Title: PC 20:5_22:6

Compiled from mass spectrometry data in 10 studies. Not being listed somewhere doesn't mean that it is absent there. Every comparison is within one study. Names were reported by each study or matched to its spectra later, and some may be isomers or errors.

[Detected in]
liver (Mus musculus)  2 studies
skeletal muscle (Danio rerio)  1 study
whole body (Haemonchus contortus)  1 study
MIA PaCa-2 cells (Homo sapiens)  1 study
whole animal (Metacarcinus magister)  1 study
blood plasma (Mus musculus)  1 study
heart (Mus musculus)  1 study
bone marrow-derived macrophages (Mus musculus)  1 study
optic chiasm (Xenopus laevis)  1 study
optic tectum (Xenopus laevis)  1 study

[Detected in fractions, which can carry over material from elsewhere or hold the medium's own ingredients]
skeletal muscle, mitochondria (Mus musculus)  1 study

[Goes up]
LPS (5 h) vs vehicle, in liver of pregnant mice at gestational day 17: 1.8x (n=7)

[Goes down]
LPS plus IFNγ vs untreated, in bone marrow-derived macrophages from mice: 3.4x (n=4)